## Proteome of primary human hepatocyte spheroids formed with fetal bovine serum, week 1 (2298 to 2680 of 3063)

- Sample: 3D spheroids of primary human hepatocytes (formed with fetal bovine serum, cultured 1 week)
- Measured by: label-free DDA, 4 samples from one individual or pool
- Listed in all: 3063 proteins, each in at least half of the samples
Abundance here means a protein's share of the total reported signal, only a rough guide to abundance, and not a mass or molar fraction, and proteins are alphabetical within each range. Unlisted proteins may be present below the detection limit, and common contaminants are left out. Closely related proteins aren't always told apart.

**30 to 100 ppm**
- AGPAT5, 1-acyl-sn-glycerol-3-phosphate acyltransferase epsilon
- ARFGAP2, ADP-ribosylation factor GTPase-activating protein 2
- ARPC5L, Actin-related protein 2/3 complex subunit 5-like protein
- CAMK1, Calcium/calmodulin-dependent protein kinase type 1
- CES3, Carboxylesterase 3
- CGNL1, Cingulin-like protein 1
- COPS2, COP9 signalosome complex subunit 2
- CRP, C-reactive protein
- CTPS1, CTP synthase 1
- CYP4F12, Cytochrome P450 4F12
- DHX30, ATP-dependent RNA helicase DHX30
- EFL1, Elongation factor-like GTPase 1
- FAM50A, Protein FAM50A
- FAM98B, Protein FAM98B
- FMO4, Dimethylaniline monooxygenase [N-oxide-forming] 4
- GSN, Gelsolin
- HPRT1, Hypoxanthine-guanine phosphoribosyltransferase
- JPT1, Jupiter microtubule associated homolog 1
- LETMD1, LETM1 domain-containing protein 1
- MAN1A1, Mannosyl-oligosaccharide 1,2-alpha-mannosidase IA
- MCU, Calcium uniporter protein, mitochondrial
- MMS19, MMS19 nucleotide excision repair protein homolog
- MRPL3, Large ribosomal subunit protein uL3m
- MRPS7, Small ribosomal subunit protein uS7m
- NAT8, N-acetyltransferase 8
- NEU1, Sialidase-1
- NPTN, Neuroplastin
- PARS2, Probable proline--tRNA ligase, mitochondrial
- PEA15, Astrocytic phosphoprotein PEA-15
- PLD3, 5'-3' exonuclease PLD3
- PNKD, Probable thioesterase PNKD
- PSMD10, 26S proteasome non-ATPase regulatory subunit 10
- PVR, Poliovirus receptor
- SEPSECS, O-phosphoseryl-tRNA(Sec) selenium transferase
- SLC35A4, SLC35A4 upstream open reading frame protein
- SNAP23, Synaptosomal-associated protein 23

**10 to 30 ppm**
- A1BG, Alpha-1B-glycoprotein
- AAMDC, Mth938 domain-containing protein
- ABCB8, Mitochondrial potassium channel ATP-binding subunit
- ABCF3, ATP-binding cassette sub-family F member 3
- ABHD12, Lysophosphatidylserine lipase ABHD12
- ACACA, Acetyl-CoA carboxylase 1
- ACIN1, Apoptotic chromatin condensation inducer in the nucleus
- ACTL6A, Actin-like protein 6A
- ADRM1, Proteasomal ubiquitin receptor ADRM1
- AFM, Afamin
- AGFG1, Arf-GAP domain and FG repeat-containing protein 1
- AGFG2, Arf-GAP domain and FG repeat-containing protein 2
- AIP, AH receptor-interacting protein
- AKAP1, A-kinase anchor protein 1, mitochondrial
- AKR1B1, Aldo-keto reductase family 1 member B1
- AKT2, RAC-beta serine/threonine-protein kinase
- ALAS1, 5-aminolevulinate synthase, non-specific, mitochondrial
- ALG6, Dolichyl pyrophosphate Man9GlcNAc2 alpha-1,3-glucosyltransferase
- ANGPTL8, Angiopoietin-like protein 8
- AP1S1, AP-1 complex subunit sigma-1A
- AP3M1, AP-3 complex subunit mu-1
- APPL1, DCC-interacting protein 13-alpha
- ARAF, Serine/threonine-protein kinase A-Raf
- ARFGAP3, ADP-ribosylation factor GTPase-activating protein 3
- ARFIP1, Arfaptin-1
- ARHGAP35, Rho GTPase-activating protein 35
- ARHGEF10L, Rho guanine nucleotide exchange factor 10-like protein
- ARL3, ADP-ribosylation factor-like protein 3
- ARL8B, ADP-ribosylation factor-like protein 8B
- ARMC10, Armadillo repeat-containing protein 10
- ARMC6, Armadillo repeat-containing protein 6
- ARPP19, cAMP-regulated phosphoprotein 19
- AS3MT, Arsenite methyltransferase
- ATL2, Atlastin-2
- ATP11C, Phospholipid-transporting ATPase IG
- ATPAF1, ATP synthase mitochondrial F1 complex assembly factor 1
- ATXN2L, Ataxin-2-like protein
- BAIAP2, BAR/IMD domain-containing adapter protein 2
- BAX, Apoptosis regulator BAX
- BCAT2, Branched-chain-amino-acid aminotransferase, mitochondrial
- BLMH, Bleomycin hydrolase
- BMP1, Bone morphogenetic protein 1
- BRIX1, Ribosome biogenesis protein BRX1 homolog
- BROX, BRO1 domain-containing protein BROX
- BST2, Bone marrow stromal antigen 2
- C2, Complement C2
- CAB39, Calcium-binding protein 39
- CARS2, Probable cysteine--tRNA ligase, mitochondrial
- CCDC124, Coiled-coil domain-containing protein 124
- CCDC22, Coiled-coil domain-containing protein 22
- CD44, CD44 antigen
- CD59, CD59 glycoprotein
- CFI, Complement factor I
- CHCHD6, MICOS complex subunit MIC25
- CHMP2A, Charged multivesicular body protein 2a
- CHORDC1, Cysteine and histidine-rich domain-containing protein 1
- CIAO2A, Cytosolic iron-sulfur assembly component 2A
- CIRBP, Cold-inducible RNA-binding protein
- CLPTM1L, Lipid scramblase CLPTM1L
- COLGALT1, Procollagen galactosyltransferase 1
- COMMD5, COMM domain-containing protein 5
- COPS5, COP9 signalosome complex subunit 5
- COPS6, COP9 signalosome complex subunit 6
- COX15, Heme A synthase COX15
- CPN2, Carboxypeptidase N subunit 2
- CRYAB, Alpha-crystallin B chain
- CSNK2A2, Casein kinase II subunit alpha'
- CTNNBL1, Beta-catenin-like protein 1
- CUL2, Cullin-2
- CUTC, Copper homeostasis protein cutC homolog
- CYP1A1, Cytochrome P450 1A1
- CYP20A1, Cytochrome P450 20A1
- CYP2J2, Cytochrome P450 2J2
- DAG1, Dystroglycan 1
- DCAF11, DDB1- and CUL4-associated factor 11
- DCAF8, DDB1- and CUL4-associated factor 8
- DCAKD, Dephospho-CoA kinase domain-containing protein
- DCPS, m7GpppX diphosphatase
- DCTN3, Dynactin subunit 3
- DDI2, Protein DDI1 homolog 2
- DDX18, ATP-dependent RNA helicase DDX18
- DHODH, Dihydroorotate dehydrogenase (quinone), mitochondrial
- DIAPH2, Protein diaphanous homolog 2
- DIS3, Exosome complex exonuclease RRP44
- DNAJC1, DnaJ homolog subfamily C member 1
- DNAJC13, DnaJ homolog subfamily C member 13
- DNAJC19, Mitochondrial import inner membrane translocase subunit TIM14
- DPP9, Dipeptidyl peptidase 9
- DYNC1LI2, Cytoplasmic dynein 1 light intermediate chain 2
- EARS2, Nondiscriminating glutamyl-tRNA synthetase EARS2, mitochondrial
- EIF2B1, Translation initiation factor eIF2B subunit alpha
- ELOVL5, Very long chain fatty acid elongase 5
- ENAH, Protein enabled homolog
- EPB41L2, Band 4.1-like protein 2
- EPB41L5, Band 4.1-like protein 5
- EPS15, Epidermal growth factor receptor substrate 15
- ERLEC1, Endoplasmic reticulum lectin 1
- ERMP1, Endoplasmic reticulum metallopeptidase 1
- EXOC3L4, Exocyst complex component 3-like protein 4
- EXOC5, Exocyst complex component 5
- EXOSC4, Exosome complex component RRP41
- F12, Coagulation factor XII
- FABP4, Fatty acid-binding protein, adipocyte
- FADS2, Acyl-CoA 6-desaturase
- FDFT1, Squalene synthase
- FGD4, FYVE, RhoGEF and PH domain-containing protein 4
- FHIP2A, FHF complex subunit HOOK interacting protein 2A
- FLAD1, FAD synthase
- FMC1, Protein FMC1 homolog
- FNDC3A, Fibronectin type-III domain-containing protein 3A
- FYCO1, FYVE and coiled-coil domain-containing protein 1
- GAK, Cyclin-G-associated kinase
- GDF15, Growth/differentiation factor 15
- GDI1, Rab GDP dissociation inhibitor alpha
- GIPC1, PDZ domain-containing protein GIPC1
- GJB1, Gap junction beta-1 protein
- GLUD2, Glutamate dehydrogenase 2, mitochondrial
- GMDS, GDP-mannose 4,6 dehydratase
- GNL3, Guanine nucleotide-binding protein-like 3
- GNS, N-acetylglucosamine-6-sulfatase
- GOLGA2, Golgin subfamily A member 2
- GOLM1, Golgi membrane protein 1
- GPD2, Glycerol-3-phosphate dehydrogenase, mitochondrial
- GPHN, Gephyrin
- GPT2, Alanine aminotransferase 2
- GRB2, Growth factor receptor-bound protein 2
- GRSF1, G-rich sequence factor 1
- GSTM3, Glutathione S-transferase Mu 3
- GUK1, Guanylate kinase
- HACD2, Very-long-chain (3R)-3-hydroxyacyl-CoA dehydratase 2
- HCK/LYN, Tyrosine-protein kinase HCK
- HEATR1, HEAT repeat-containing protein 1
- HKDC1, Hexokinase HKDC1
- HMOX1, Heme oxygenase 1
- HSBP1, Heat shock factor-binding protein 1
- IFIT3, Interferon-induced protein with tetratricopeptide repeats 3
- IGF2R, Cation-independent mannose-6-phosphate receptor
- INHBE, Inhibin beta E chain
- ISCA1, Iron-sulfur cluster assembly 1 homolog, mitochondrial
- IST1, IST1 homolog
- IYD, Iodotyrosine deiodinase 1
- JPT2, Jupiter microtubule associated homolog 2
- KDSR, 3-ketodihydrosphingosine reductase
- KIAA2013, Uncharacterized protein KIAA2013
- KIF13B, Kinesin-like protein KIF13B
- KIF5B, Kinesin-1 heavy chain
- KPNA6/KPNA5, Importin subunit alpha-7
- LARS2, Leucine--tRNA ligase, mitochondrial
- LBP, Lipopolysaccharide-binding protein
- LCLAT1, Lysocardiolipin acyltransferase 1
- LDAH, Lipid droplet-associated hydrolase
- LGALS8, Galectin-8
- LIMA1, LIM domain and actin-binding protein 1
- LMAN2L, VIP36-like protein
- LNPK, Endoplasmic reticulum junction formation protein lunapark
- LPIN2, Phosphatidate phosphatase LPIN2
- LRBA, Lipopolysaccharide-responsive and beige-like anchor protein
- LRRFIP2, Leucine-rich repeat flightless-interacting protein 2
- LSM12, Protein LSM12
- LYRM4, LYR motif-containing protein 4
- MAP1S, Microtubule-associated protein 1S
- MAP2K4, Dual specificity mitogen-activated protein kinase kinase 4
- MAPRE1, Microtubule-associated protein RP/EB family member 1
- MARS2, Methionine--tRNA ligase, mitochondrial
- MCAT, Malonyl-CoA-acyl carrier protein transacylase, mitochondrial
- MFGE8, Lactadherin
- MGAT1, Alpha-1,3-mannosyl-glycoprotein 2-beta-N-acetylglucosaminyltransferase
- MGAT2, Alpha-1,6-mannosyl-glycoprotein 2-beta-N-acetylglucosaminyltransferase
- MIPEP, Mitochondrial intermediate peptidase
- MOCS2, Molybdopterin synthase catalytic subunit
- MON2, Protein MON2 homolog
- MPDZ, Multiple PDZ domain protein
- MRI1, Methylthioribose-1-phosphate isomerase
- MRPL11, Large ribosomal subunit protein uL11m
- MRPL13, Large ribosomal subunit protein uL13m
- MRPL16, Large ribosomal subunit protein uL16m
- MRPL18, Large ribosomal subunit protein uL18m
- MRPL37, Large ribosomal subunit protein mL37
- MRPL43, Large ribosomal subunit protein mL43
- MRPL48, Large ribosomal subunit protein mL48
- MRPL9, Large ribosomal subunit protein bL9m
- MRPS25, Small ribosomal subunit protein mS25
- MRPS5, Small ribosomal subunit protein uS5m
- MRPS6, Small ribosomal subunit protein bS6m
- MRRF, Ribosome-recycling factor, mitochondrial
- MT-ND5, NADH-ubiquinone oxidoreductase chain 5
- MTA2, Metastasis-associated protein MTA2
- MTREX, Exosome RNA helicase MTR4
- MX1, Interferon-induced GTP-binding protein Mx1
- NAA15, N-alpha-acetyltransferase 15, NatA auxiliary subunit
- NAA50, N-alpha-acetyltransferase 50
- NAGA, Alpha-N-acetylgalactosaminidase
- NAGLU, Alpha-N-acetylglucosaminidase
- NAPG, Gamma-soluble NSF attachment protein
- NCBP1, Nuclear cap-binding protein subunit 1
- NCEH1, Neutral cholesterol ester hydrolase 1
- NDUFAF3, NADH dehydrogenase [ubiquinone] 1 alpha subcomplex assembly factor 3
- NDUFAF4, NADH dehydrogenase [ubiquinone] 1 alpha subcomplex assembly factor 4
- NFKB1, Nuclear factor NF-kappa-B p105 subunit
- NFKB2, Nuclear factor NF-kappa-B p100 subunit
- NIP7, 60S ribosome subunit biogenesis protein NIP7 homolog
- NME3, Nucleoside diphosphate kinase 3
- NMNAT1, Nicotinamide/nicotinic acid mononucleotide adenylyltransferase 1
- NMRAL1, NmrA-like family domain-containing protein 1
- NOP2, 28S rRNA (cytosine(4447)-C(5))-methyltransferase
- NPEPL1, Probable aminopeptidase NPEPL1
- NT5C, 5'(3')-deoxyribonucleotidase, cytosolic type
- NT5DC1, 5'-nucleotidase domain-containing protein 1
- NUBP1, Cytosolic Fe-S cluster assembly factor NUBP1
- NUDT19, Acyl-coenzyme A diphosphatase NUDT19
- NUMB, Protein numb homolog
- NUP205, Nuclear pore complex protein Nup205
- NUP93, Nuclear pore complex protein Nup93
- OAT, Ornithine aminotransferase, mitochondrial
- ODR4, Protein odr-4 homolog
- OGFR, Opioid growth factor receptor
- ORMDL2, ORM1-like protein 2
- ORMDL3, ORM1-like protein 3
- OS9, Protein OS-9
- OSBPL9, Oxysterol-binding protein-related protein 9
- OSGEP, tRNA N6-adenosine threonylcarbamoyltransferase
- OXNAD1, Oxidoreductase NAD-binding domain-containing protein 1
- PAIP1, Polyadenylate-binding protein-interacting protein 1
- PALMD, Palmdelphin
- PALS2, Protein PALS2
- PBXIP1, Pre-B-cell leukemia transcription factor-interacting protein 1
- PCNP, PEST proteolytic signal-containing nuclear protein
- PDLIM2, PDZ and LIM domain protein 2
- PEX11G, Peroxisomal membrane protein 11C
- PEX19, Peroxisomal biogenesis factor 19
- PFAS, Phosphoribosylformylglycinamidine synthase
- PGP, Glycerol-3-phosphate phosphatase
- PHKA2, Phosphorylase b kinase regulatory subunit alpha, liver isoform
- PHKG2, Phosphorylase b kinase gamma catalytic chain, liver/testis isoform
- PI4KA, Phosphatidylinositol 4-kinase alpha
- PIK3AP1, Phosphoinositide 3-kinase adapter protein 1
- PIP4K2C, Phosphatidylinositol 5-phosphate 4-kinase type-2 gamma
- PLIN2, Perilipin-2
- PLOD1, Procollagen-lysine,2-oxoglutarate 5-dioxygenase 1
- PLXNB2, Plexin-B2
- PML, Protein PML
- PNN, Pinin
- POLR1C, DNA-directed RNA polymerases I and III subunit RPAC1
- POLR2E, DNA-directed RNA polymerases I, II, and III subunit RPABC1
- PPIL1, Peptidyl-prolyl cis-trans isomerase-like 1
- PPM1G, Protein phosphatase 1G
- PPP2R1B, Serine/threonine-protein phosphatase 2A 65 kDa regulatory subunit A beta isoform
- PPP2R5E, Serine/threonine-protein phosphatase 2A 56 kDa regulatory subunit epsilon isoform
- PPP5C, Serine/threonine-protein phosphatase 5
- PPP6C, Serine/threonine-protein phosphatase 6 catalytic subunit
- PRPF3, U4/U6 small nuclear ribonucleoprotein Prp3
- PRPSAP2, Phosphoribosyl pyrophosphate synthase-associated protein 2
- PSMB10, Proteasome subunit beta type-10
- PTER, N-acetyltaurine hydrolase
- PTGFRN, Prostaglandin F2 receptor negative regulator
- PTPN1, Tyrosine-protein phosphatase non-receptor type 1
- PTPN23, Tyrosine-protein phosphatase non-receptor type 23
- PYM1, Partner of Y14 and mago
- RAB3GAP2, Rab3 GTPase-activating protein non-catalytic subunit
- RAB4A, Ras-related protein Rab-4A
- RANBP3, Ran-binding protein 3
- RBM47, RNA-binding protein 47
- RDH10, Retinol dehydrogenase 10
- RHEB, GTP-binding protein Rheb
- RHOG, Rho-related GTP-binding protein RhoG
- RIC8A, Chaperone Ric-8A
- RILP, Rab-interacting lysosomal protein
- RIPK1, Receptor-interacting serine/threonine-protein kinase 1
- ROMO1, Reactive oxygen species modulator 1
- RPF2, Ribosome production factor 2 homolog
- RPRD1B, Regulation of nuclear pre-mRNA domain-containing protein 1B
- RUFY1, RUN and FYVE domain-containing protein 1
- SAMHD1, Deoxynucleoside triphosphate triphosphohydrolase SAMHD1
- SART3, Spliceosome associated factor 3, U4/U6 recycling protein
- SCAMP2, Secretory carrier-associated membrane protein 2
- SDCBP2, Syntenin-2
- SEC16A, Protein transport protein Sec16A
- SEC23B, Protein transport protein Sec23B
- SERPINA10, Protein Z-dependent protease inhibitor
- SERPINB9, Serpin B9
- SERPINF2, Alpha-2-antiplasmin
- SETD7, Histone-lysine N-methyltransferase SETD7
- SFXN2, Sideroflexin-2
- SGTA, Small glutamine-rich tetratricopeptide repeat-containing protein alpha
- SH3GLB1, Endophilin-B1
- SLC12A7, Solute carrier family 12 member 7
- SLC22A9, Organic anion transporter 7
- SLC27A4, Long-chain fatty acid transport protein 4
- SLC29A1, Equilibrative nucleoside transporter 1
- SLC30A7, Zinc transporter 7
- SLC35B2, Adenosine 3'-phospho 5'-phosphosulfate transporter 1
- SLC3A2, Amino acid transporter heavy chain SLC3A2
- SMPDL3A, Cyclic GMP-AMP phosphodiesterase SMPDL3A
- SNRNP40, U5 small nuclear ribonucleoprotein 40 kDa protein
- SNX12, Sorting nexin-12
- SNX27, Sorting nexin-27
- SPNS1, Protein spinster homolog 1
- SPP1, Osteopontin
- SPTBN2, Spectrin beta chain, non-erythrocytic 2
- SSRP1, FACT complex subunit SSRP1
- STAT2, Signal transducer and activator of transcription 2
- STAU1, Double-stranded RNA-binding protein Staufen homolog 1
- STXBP2, Syntaxin-binding protein 2
- SUMO1/SUMO1P1, Small ubiquitin-related modifier 1
- SUPV3L1, ATP-dependent RNA helicase SUPV3L1, mitochondrial
- SYAP1, Synapse-associated protein 1
- SYVN1, E3 ubiquitin-protein ligase synoviolin
- TAPT1, Transmembrane anterior posterior transformation protein 1 homolog
- TARS2, Threonine--tRNA ligase, mitochondrial
- TBC1D17, TBC1 domain family member 17
- TBC1D24, TBC1 domain family member 24
- TCERG1, Transcription elongation regulator 1
- TDO2, Tryptophan 2,3-dioxygenase
- TGOLN2, Trans-Golgi network integral membrane protein 2
- THRAP3, Thyroid hormone receptor-associated protein 3
- THUMPD1, THUMP domain-containing protein 1
- TIAL1, Nucleolysin TIAR
- TM9SF1, Transmembrane 9 superfamily member 1
- TMEM120A, Transmembrane protein 120A
- TMEM14C, Transmembrane protein 14C
- TMEM192, Transmembrane protein 192
- TMUB1, Transmembrane and ubiquitin-like domain-containing protein 1
- TNPO3, Transportin-3
- TNS1, Tensin-1
- TOR1A, Torsin-1A
- TRA2A, Transformer-2 protein homolog alpha
- TRAPPC3, Trafficking protein particle complex subunit 3
- TUT7, Terminal uridylyltransferase 7
- UBA2, SUMO-activating enzyme subunit 2
- UBE4A, Ubiquitin conjugation factor E4 A
- UFC1, Ubiquitin-fold modifier-conjugating enzyme 1
- UFD1, Ubiquitin recognition factor in ER-associated degradation protein 1
- UNC45A, Protein unc-45 homolog A
- UPP1, Uridine phosphorylase 1
- USP10, Ubiquitin carboxyl-terminal hydrolase 10
- VAV2, Guanine nucleotide exchange factor VAV2
- VPS13A, Intermembrane lipid transfer protein VPS13A
- VPS26B, Vacuolar protein sorting-associated protein 26B
- VTA1, Vacuolar protein sorting-associated protein VTA1 homolog
- WARS2, Tryptophan--tRNA ligase, mitochondrial
- WBP2, WW domain-binding protein 2
- WDR11, WD repeat-containing protein 11
- XPO7, Exportin-7
- YIF1A, Protein YIF1A
- YKT6, Synaptobrevin homolog YKT6
- ZC3HAV1, Zinc finger CCCH-type antiviral protein 1
- ZFYVE19, Abscission/NoCut checkpoint regulator